Title: Small ribosomal subunit protein bS18 (rpsR), Enterococcus faecalis

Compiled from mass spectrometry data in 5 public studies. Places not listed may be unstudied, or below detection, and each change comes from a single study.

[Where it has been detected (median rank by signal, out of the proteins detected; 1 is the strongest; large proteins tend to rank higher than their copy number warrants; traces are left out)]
* cultured cells: #170 of 1700 (3 studies, 130 to 320)
* biofilm (Proteus mirabilis with Enterococcus faecalis): #1300 of 5000 (1 study)

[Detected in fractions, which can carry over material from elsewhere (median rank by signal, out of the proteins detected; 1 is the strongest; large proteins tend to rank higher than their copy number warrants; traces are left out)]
* cultured cells, soluble fraction: #84 of 1500 (1 study)